# TCA cycle and related organic acids in human DIPG XVII diffuse intrinsic pontine glioma cells

DIPG XVII is a patient-derived diffuse intrinsic pontine glioma line that carries the histone H3 K27M mutation and is cultured as neurospheres. The mutation causes a global loss of H3K27 trimethylation. Washed pellets of one million cells were measured by GC-MS with a targeted panel of TCA cycle intermediates, lactate, glutamate, aspartate and 2-hydroxyglutarate. The underlying question is how much these tumour cells rely on glutamine-derived alpha-ketoglutarate, both as TCA cycle fuel and as a cofactor for H3K27 demethylation.

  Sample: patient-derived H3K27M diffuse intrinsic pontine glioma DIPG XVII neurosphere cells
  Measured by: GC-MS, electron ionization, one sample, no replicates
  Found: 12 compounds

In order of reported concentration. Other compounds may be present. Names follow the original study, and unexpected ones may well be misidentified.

  Lactic acid
  Citric acid
  Glutamic acid
  Isocitric acid
  Aspartic acid
  Malic acid
  Fumaric acid
  cis-Aconitic acid
  Succinic acid
  2-Oxoglutaric acid
  2-Hydroxyglutaric acid
  Oxaloacetic acid

Lactate leads the measured acids, closely followed by citrate and glutamate. Alpha-ketoglutarate and succinate are far lower, and oxaloacetate is barely measurable.